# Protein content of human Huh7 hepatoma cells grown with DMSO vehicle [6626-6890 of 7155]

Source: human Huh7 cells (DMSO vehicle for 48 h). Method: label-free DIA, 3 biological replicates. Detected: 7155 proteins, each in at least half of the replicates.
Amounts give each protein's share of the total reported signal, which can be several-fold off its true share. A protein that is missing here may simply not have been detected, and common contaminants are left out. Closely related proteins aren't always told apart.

6626. LTN1, E3 ubiquitin-protein ligase listerin [7.1 ppm]
6627. PKD2, Polycystin-2 [7.1 ppm]
6628. SNX11, Sorting nexin-11 [7.1 ppm]
6629. PASK, PAS domain-containing serine/threonine-protein kinase [7.1 ppm]
6630. SNX7, Sorting nexin-7 [7.1 ppm]
6631. RTTN, Rotatin [7.1 ppm]
6632. MAPKBP1, Mitogen-activated protein kinase-binding protein 1 [7 ppm]
6633. TTC9C, Tetratricopeptide repeat protein 9C [7 ppm]
6634. AMMECR1L, AMMECR1-like protein [7 ppm]
6635. MOCS3, Adenylyltransferase and sulfurtransferase MOCS3 [7 ppm]
6636. R3HDM4, R3H domain-containing protein 4 [7 ppm]
6637. IQSEC2, IQ motif and SEC7 domain-containing protein 2 [7 ppm]
6638. LAMA5, Laminin subunit alpha-5 [7 ppm]
6639. TFAP2C, Transcription factor AP-2 gamma [7 ppm]
6640. ATN1, Atrophin-1 [7 ppm]
6641. MLKL, Mixed lineage kinase domain-like protein [7 ppm]
6642. SULT2B1, Sulfotransferase 2B1 [7 ppm]
6643. NDOR1, NADPH-dependent diflavin oxidoreductase 1 [7 ppm]
6644. ELF2, ETS-related transcription factor Elf-2 [7 ppm]
6645. CCDC85C, Coiled-coil domain-containing protein 85C [6.9 ppm]
6646. CYP4F22, Ultra-long-chain fatty acid omega-hydroxylase [6.9 ppm]
6647. KCTD12, BTB/POZ domain-containing protein KCTD12 [6.9 ppm]
6648. TAF3, Transcription initiation factor TFIID subunit 3 [6.9 ppm]
6649. TTC33, Tetratricopeptide repeat protein 33 [6.9 ppm]
6650. ST7, Suppressor of tumorigenicity 7 protein [6.9 ppm]
6651. LRRC42, Leucine-rich repeat-containing protein 42 [6.9 ppm]
6652. CPPED1, Serine/threonine-protein phosphatase CPPED1 [6.9 ppm]
6653. ABHD18, Protein ABHD18 [6.9 ppm]
6654. ACTMAP, Actin maturation protease [6.9 ppm]
6655. TGFBR1, TGF-beta receptor type-1 [6.9 ppm]
6656. ZHX2, Zinc fingers and homeoboxes protein 2 [6.9 ppm]
6657. LRRC7, Leucine-rich repeat-containing protein 7 [6.9 ppm]
6658. RABGAP1L, Rab GTPase-activating protein 1-like [6.9 ppm]
6659. USP30, Ubiquitin carboxyl-terminal hydrolase 30 [6.9 ppm]
6660. RAPH1, Ras-associated and pleckstrin homology domains-containing protein 1 [6.9 ppm]
6661. TRIM3, Tripartite motif-containing protein 3 [6.9 ppm]
6662. COQ10B, Coenzyme Q-binding protein COQ10 homolog B, mitochondrial [6.8 ppm]
6663. ANKRD22, Ankyrin repeat domain-containing protein 22 [6.8 ppm]
6664. ZCCHC2, Zinc finger CCHC domain-containing protein 2 [6.8 ppm]
6665. ARHGAP45, Rho GTPase-activating protein 45 [6.8 ppm]
6666. SEPSECS, O-phosphoseryl-tRNA(Sec) selenium transferase [6.8 ppm, detected in 2 of 3]
6667. TRAM2, Translocating chain-associated membrane protein 2 [6.8 ppm]
6668. FUNDC1, FUN14 domain-containing protein 1 [6.8 ppm]
6669. CDT1, DNA replication factor Cdt1 [6.8 ppm]
6670. C6orf120, UPF0669 protein C6orf120 [6.8 ppm]
6671. AGPAT4, 1-acyl-sn-glycerol-3-phosphate acyltransferase delta [6.8 ppm]
6672. RFXAP, Regulatory factor X-associated protein [6.8 ppm]
6673. KCTD9, BTB/POZ domain-containing protein KCTD9 [6.8 ppm]
6674. WDR81, WD repeat-containing protein 81 [6.7 ppm]
6675. HOXA10, Homeobox protein Hox-A10 [6.7 ppm]
6676. TMEM102, Transmembrane protein 102 [6.7 ppm]
6677. NGLY1, Peptide-N(4)-(N-acetyl-beta-glucosaminyl)asparagine amidase [6.7 ppm]
6678. VEZF1, Vascular endothelial zinc finger 1 [6.7 ppm]
6679. PAXIP1, PAX-interacting protein 1 [6.7 ppm]
6680. SLC35A3, UDP-N-acetylglucosamine transporter [6.7 ppm]
6681. FADS3, Fatty acid desaturase 3 [6.7 ppm]
6682. SHFL, Shiftless antiviral inhibitor of ribosomal frameshifting protein [6.7 ppm]
6683. PPP1R37, Protein phosphatase 1 regulatory subunit 37 [6.7 ppm]
6684. THSD4, Thrombospondin type-1 domain-containing protein 4 [6.7 ppm]
6685. LRRC8D, Volume-regulated anion channel subunit LRRC8D [6.7 ppm]
6686. PIGL, N-acetylglucosaminyl-phosphatidylinositol de-N-acetylase [6.7 ppm]
6687. SEMA4C, Semaphorin-4C [6.7 ppm]
6688. ITFG1, T-cell immunomodulatory protein [6.7 ppm]
6689. SCRN3, Secernin-3 [6.7 ppm]
6690. METTL2B, tRNA N(3)-cytidine methyltransferase METTL2B [6.6 ppm]
6691. REST, RE1-silencing transcription factor [6.6 ppm]
6692. FAM83G, Protein FAM83G [6.6 ppm]
6693. EML1, Echinoderm microtubule-associated protein-like 1 [6.6 ppm]
6694. SLC12A6, Solute carrier family 12 member 6 [6.6 ppm]
6695. SLC12A9, Solute carrier family 12 member 9 [6.6 ppm]
6696. AZI2, 5-azacytidine-induced protein 2 [6.6 ppm]
6697. CENPT, Centromere protein T [6.6 ppm]
6698. DGUOK, Deoxyguanosine kinase, mitochondrial [6.6 ppm]
6699. NSMAF, Protein FAN [6.6 ppm]
6700. SP2, Transcription factor Sp2 [6.6 ppm]
6701. CHST3, Carbohydrate sulfotransferase 3 [6.5 ppm]
6702. CCNQ, Cyclin-Q [6.5 ppm]
6703. SCYL3, Protein-associating with the carboxyl-terminal domain of ezrin [6.5 ppm]
6704. NHLRC3, NHL repeat-containing protein 3 [6.5 ppm]
6705. ZNF146, Zinc finger protein OZF [6.5 ppm]
6706. MAPK7, Mitogen-activated protein kinase 7 [6.5 ppm]
6707. APBB1, Amyloid beta precursor protein binding family B member 1 [6.5 ppm]
6708. ANKRD11, Ankyrin repeat domain-containing protein 11 [6.5 ppm]
6709. ZDHHC12, Palmitoyltransferase ZDHHC12 [6.5 ppm]
6710. BSCL2, Seipin [6.5 ppm]
6711. ZNF277, Zinc finger protein 277 [6.5 ppm]
6712. PNPLA8, Calcium-independent phospholipase A2-gamma [6.5 ppm]
6713. ADAMTS7, A disintegrin and metalloproteinase with thrombospondin motifs 7 [6.5 ppm]
6714. KIF13A, Kinesin-like protein KIF13A [6.5 ppm]
6715. LMO7, LIM domain only protein 7 [6.5 ppm]
6716. CCT6B, T-complex protein 1 subunit zeta-2 [6.4 ppm]
6717. PSEN2, Presenilin-2 [6.4 ppm, detected in 2 of 3]
6718. FANCG, Fanconi anemia group G protein [6.4 ppm]
6719. TRNAU1AP, tRNA selenocysteine 1-associated protein 1 [6.4 ppm]
6720. KRT20, Keratin, type I cytoskeletal 20 [6.4 ppm]
6721. TBC1D8, TBC1 domain family member 8 [6.4 ppm]
6722. SMG6, Telomerase-binding protein EST1A [6.4 ppm]
6723. TFAP4, Transcription factor AP-4 [6.4 ppm]
6724. TGS1, Trimethylguanosine synthase [6.4 ppm]
6725. EPB41L4B, Band 4.1-like protein 4B [6.4 ppm]
6726. FAM98C, Protein FAM98C [6.4 ppm]
6727. RESF1, Retroelement silencing factor 1 [6.4 ppm]
6728. DUSP22, Dual specificity protein phosphatase 22 [6.4 ppm]
6729. NLGN2, Neuroligin-2 [6.4 ppm]
6730. EHF, ETS homologous factor [6.3 ppm]
6731. ZNF865, Zinc finger protein 865 [6.3 ppm]
6732. RMI1, RecQ-mediated genome instability protein 1 [6.3 ppm]
6733. CDK17, Cyclin-dependent kinase 17 [6.3 ppm]
6734. NANP, N-acylneuraminate-9-phosphatase [6.3 ppm]
6735. ANO8, Anoctamin-8 [6.3 ppm, detected in 2 of 3]
6736. STARD3, StAR-related lipid transfer protein 3 [6.3 ppm]
6737. CBARP, Voltage-dependent calcium channel beta subunit-associated regulatory protein [6.3 ppm]
6738. ENPP5, Ectonucleotide pyrophosphatase/phosphodiesterase family member 5 [6.3 ppm]
6739. WDR62, WD repeat-containing protein 62 [6.3 ppm]
6740. KHNYN, Protein KHNYN [6.3 ppm]
6741. VPS8, Vacuolar protein sorting-associated protein 8 homolog [6.3 ppm]
6742. PRMT9, Protein arginine N-methyltransferase 9 [6.3 ppm]
6743. DCAF12, DDB1- and CUL4-associated factor 12 [6.2 ppm]
6744. SYNE4, Nesprin-4 [6.2 ppm]
6745. STK25, Serine/threonine-protein kinase 25 [6.2 ppm]
6746. MCC, Colorectal mutant cancer protein [6.2 ppm]
6747. HYCC1, Hyccin [6.2 ppm]
6748. GALNT6, Polypeptide N-acetylgalactosaminyltransferase 6 [6.2 ppm]
6749. GPAM, Glycerol-3-phosphate acyltransferase 1, mitochondrial [6.2 ppm]
6750. NBR1, Next to BRCA1 gene 1 protein [6.2 ppm]
6751. NFX1, Transcriptional repressor NF-X1 [6.2 ppm]
6752. ADGRG1, Adhesion G-protein coupled receptor G1 [6.2 ppm]
6753. SORBS1, Sorbin and SH3 domain-containing protein 1 [6.2 ppm]
6754. SENP2, Sentrin-specific protease 2 [6.2 ppm]
6755. PTPRK, Receptor-type tyrosine-protein phosphatase kappa [6.2 ppm]
6756. MOB3A, MOB kinase activator 3A [6.2 ppm]
6757. SPPL2B, Signal peptide peptidase-like 2B [6.2 ppm]
6758. NPEPL1, Probable aminopeptidase NPEPL1 [6.2 ppm]
6759. FAM86B2, Putative protein N-methyltransferase FAM86B2 [6.2 ppm]
6760. ABHD15, Protein ABHD15 [6.2 ppm, detected in 2 of 3]
6761. STOM, Stomatin [6.2 ppm]
6762. FARP2, FERM, ARHGEF and pleckstrin domain-containing protein 2 [6.2 ppm]
6763. KLF13, Krueppel-like factor 13 [6.1 ppm]
6764. RUFY2, RUN and FYVE domain-containing protein 2 [6.1 ppm]
6765. TMEM242, Transmembrane protein 242 [6.1 ppm]
6766. SPOP, Speckle-type POZ protein [6.1 ppm]
6767. SOCS6, Suppressor of cytokine signaling 6 [6.1 ppm]
6768. CEP250, Centrosome-associated protein CEP250 [6.1 ppm]
6769. PARP9, Protein mono-ADP-ribosyltransferase PARP9 [6.1 ppm]
6770. HEMK2, Methyltransferase HEMK2 [6.1 ppm]
6771. TOP1MT, DNA topoisomerase I, mitochondrial [6.1 ppm]
6772. KANSL2, KAT8 regulatory NSL complex subunit 2 [6.1 ppm]
6773. ALKBH7, Alpha-ketoglutarate-dependent dioxygenase alkB homolog 7, mitochondrial [6.1 ppm]
6774. EXTL3, Exostosin-like 3 [6.1 ppm]
6775. TLK1, Serine/threonine-protein kinase tousled-like 1 [6.1 ppm]
6776. BIRC2, Baculoviral IAP repeat-containing protein 2 [6.1 ppm]
6777. TTMP, TPA-induced transmembrane protein [6.1 ppm, detected in 2 of 3]
6778. MED22, Mediator of RNA polymerase II transcription subunit 22 [6.1 ppm]
6779. RGS3, Regulator of G-protein signaling 3 [6.1 ppm]
6780. CACHD1, VWFA and cache domain-containing protein 1 [6.1 ppm]
6781. NAB1, NGFI-A-binding protein 1 [6.1 ppm]
6782. SPAG5, Sperm-associated antigen 5 [6.1 ppm]
6783. MED30, Mediator of RNA polymerase II transcription subunit 30 [6 ppm]
6784. ZNF511, Zinc finger protein 511 [6 ppm]
6785. CCDC32, Coiled-coil domain-containing protein 32 [6 ppm]
6786. TBC1D2B, TBC1 domain family member 2B [6 ppm]
6787. KBTBD11, Kelch repeat and BTB domain-containing protein 11 [6 ppm]
6788. SLC39A6, Zinc transporter ZIP6 [6 ppm]
6789. ABL1, Tyrosine-protein kinase ABL1 [6 ppm]
6790. PTPRU, Receptor-type tyrosine-protein phosphatase U [6 ppm]
6791. OIP5, Protein Mis18-beta [6 ppm]
6792. ZNF280D, Zinc finger protein 280D [6 ppm]
6793. GLMP, Glycosylated lysosomal membrane protein [5.9 ppm]
6794. ANKRD10, Ankyrin repeat domain-containing protein 10 [5.9 ppm]
6795. CNNM4, Metal transporter CNNM4 [5.9 ppm]
6796. TNFAIP8, Tumor necrosis factor alpha-induced protein 8 [5.9 ppm]
6797. PCNT, Pericentrin [5.9 ppm]
6798. AMOTL2, Angiomotin-like protein 2 [5.9 ppm]
6799. IFT81, Intraflagellar transport protein 81 homolog [5.9 ppm]
6800. MICAL3, [F-actin]-monooxygenase MICAL3 [5.9 ppm]
6801. TUBB1, Tubulin beta-1 chain [5.9 ppm]
6802. SLC6A8, Sodium- and chloride-dependent creatine transporter 1 [5.9 ppm]
6803. MTM1, Myotubularin [5.9 ppm]
6804. FHIP2B, FHF complex subunit HOOK-interacting protein 2B [5.9 ppm]
6805. MSL3, MSL complex subunit 3 [5.8 ppm]
6806. ATXN7, Ataxin-7 [5.8 ppm]
6807. RAP1GAP, Rap1 GTPase-activating protein 1 [5.8 ppm]
6808. PRXL2B, Prostamide/prostaglandin F synthase [5.8 ppm]
6809. Mgu, Uroporphyrinogen-III synthase [5.8 ppm]
6810. SLC38A9, Neutral amino acid transporter 9 [5.8 ppm, detected in 2 of 3]
6811. PTOV1, Prostate tumor-overexpressed gene 1 protein [5.8 ppm]
6812. NHS, Actin remodeling regulator NHS [5.8 ppm]
6813. TERF1, Telomeric repeat-binding factor 1 [5.8 ppm]
6814. FBXW9, F-box/WD repeat-containing protein 9 [5.7 ppm]
6815. RNF170, E3 ubiquitin-protein ligase RNF170 [5.7 ppm]
6816. ARID3A, AT-rich interactive domain-containing protein 3A [5.7 ppm]
6817. LAMC2, Laminin subunit gamma-2 [5.7 ppm]
6818. HIRA, Protein HIRA [5.7 ppm]
6819. TCTN3, Tectonic-3 [5.7 ppm]
6820. CENPI, Centromere protein I [5.7 ppm]
6821. UBXN8, UBX domain-containing protein 8 [5.7 ppm]
6822. GPBP1L1, Vasculin-like protein 1 [5.7 ppm]
6823. PIBF1, Progesterone-induced-blocking factor 1 [5.7 ppm]
6824. SIKE1, Suppressor of IKBKE 1 [5.7 ppm]
6825. SPDL1, Protein Spindly [5.7 ppm]
6826. DOLK, Dolichol kinase [5.7 ppm]
6827. TAX1BP1, Tax1-binding protein 1 [5.7 ppm]
6828. UNC5B, Netrin receptor UNC5B [5.7 ppm]
6829. CCNE1, G1/S-specific cyclin-E1 [5.7 ppm, detected in 2 of 3]
6830. PWWP3A, PWWP domain-containing DNA repair factor 3A [5.7 ppm]
6831. CEP95, Centrosomal protein of 95 kDa [5.6 ppm]
6832. PEX10, Peroxisome biogenesis factor 10 [5.6 ppm, detected in 2 of 3]
6833. EFNB2, Ephrin-B2 [5.6 ppm, detected in 2 of 3]
6834. GARRE1, Granule associated Rac and RHOG effector protein 1 [5.6 ppm]
6835. GTPBP2, GTP-binding protein 2 [5.6 ppm]
6836. SMAD1, Mothers against decapentaplegic homolog 1 [5.6 ppm]
6837. EXOC6, Exocyst complex component 6 [5.6 ppm]
6838. SENP6, Sentrin-specific protease 6 [5.6 ppm]
6839. ADGRF1, Adhesion G-protein coupled receptor F1 [5.6 ppm]
6840. NEK4, Serine/threonine-protein kinase Nek4 [5.6 ppm]
6841. E2F6, Transcription factor E2F6 [5.6 ppm]
6842. TBC1D22B, TBC1 domain family member 22B [5.5 ppm]
6843. TCP11L1, T-complex protein 11-like protein 1 [5.5 ppm]
6844. CEP20, Centrosomal protein 20 [5.5 ppm]
6845. BTBD9, BTB/POZ domain-containing protein 9 [5.5 ppm]
6846. FGD4, FYVE, RhoGEF and PH domain-containing protein 4 [5.5 ppm]
6847. PEG10, Retrotransposon-derived protein PEG10 [5.5 ppm]
6848. SMCR8, Guanine nucleotide exchange protein SMCR8 [5.5 ppm]
6849. BACH1, Transcription regulator protein BACH1 [5.5 ppm, detected in 2 of 3]
6850. UIMC1, BRCA1-A complex subunit RAP80 [5.5 ppm]
6851. GMIP, GEM-interacting protein [5.5 ppm]
6852. DNMT3B, DNA (cytosine-5)-methyltransferase 3B [5.5 ppm]
6853. MFSD8, Major facilitator superfamily domain-containing protein 8 [5.4 ppm]
6854. GABARAP, Gamma-aminobutyric acid receptor-associated protein [5.4 ppm, detected in 2 of 3]
6855. RASSF3, Ras association domain-containing protein 3 [5.4 ppm]
6856. SLC7A6OS, Probable RNA polymerase II nuclear localization protein SLC7A6OS [5.4 ppm]
6857. PLXNA3, Plexin-A3 [5.4 ppm]
6858. RFTN1, Raftlin [5.4 ppm]
6859. AMACR, Alpha-methylacyl-CoA racemase [5.4 ppm]
6860. TEP1, Telomerase protein component 1 [5.4 ppm]
6861. CDKN1B, Cyclin-dependent kinase inhibitor 1B [5.3 ppm]
6862. TRAPPC6B, Trafficking protein particle complex subunit 6B [5.3 ppm]
6863. USP38, Ubiquitin carboxyl-terminal hydrolase 38 [5.3 ppm]
6864. CASZ1, Zinc finger protein castor homolog 1 [5.3 ppm]
6865. PRRX2, Paired mesoderm homeobox protein 2 [5.3 ppm]
6866. PPTC7, Protein phosphatase PTC7 homolog [5.3 ppm]
6867. LIN9, Protein lin-9 homolog [5.3 ppm]
6868. POLI, DNA polymerase iota [5.3 ppm]
6869. CTNNAL1, Alpha-catulin [5.3 ppm]
6870. TENT2, Poly(A) RNA polymerase GLD2 [5.3 ppm]
6871. RAPGEF1, Rap guanine nucleotide exchange factor 1 [5.3 ppm]
6872. SREBF1, Sterol regulatory element-binding protein 1 [5.3 ppm, detected in 2 of 3]
6873. ARL14EP, ARL14 effector protein [5.2 ppm]
6874. EDEM2, ER degradation-enhancing alpha-mannosidase-like protein 2 [5.2 ppm]
6875. IMPA2, Inositol monophosphatase 2 [5.2 ppm, detected in 2 of 3]
6876. RMDN2, Regulator of microtubule dynamics protein 2 [5.2 ppm]
6877. CLOCK, Circadian locomoter output cycles protein kaput [5.2 ppm]
6878. EFCAB14, EF-hand calcium-binding domain-containing protein 14 [5.2 ppm]
6879. FOSL2, Fos-related antigen 2 [5.2 ppm]
6880. OBSCN, Obscurin [5.2 ppm]
6881. UBOX5, RING finger protein 37 [5.2 ppm, detected in 2 of 3]
6882. GGT5, Glutathione hydrolase 5 proenzyme [5.2 ppm]
6883. UMAD1, UBAP1-MVB12-associated (UMA)-domain containing protein 1 [5.2 ppm]
6884. SLC7A11, Cystine/glutamate transporter [5.2 ppm]
6885. PFKFB4, 6-phosphofructo-2-kinase/fructose-2,6-bisphosphatase 4 [5.2 ppm, detected in 2 of 3]
6886. TSPAN4, Tetraspanin-4 [5.2 ppm]
6887. ESCO2, N-acetyltransferase ESCO2 [5.2 ppm]
6888. CENPN, Centromere protein N [5.1 ppm]
6889. PROS1, Vitamin K-dependent protein S [5.1 ppm]
6890. TTC14, Tetratricopeptide repeat protein 14 [5.1 ppm]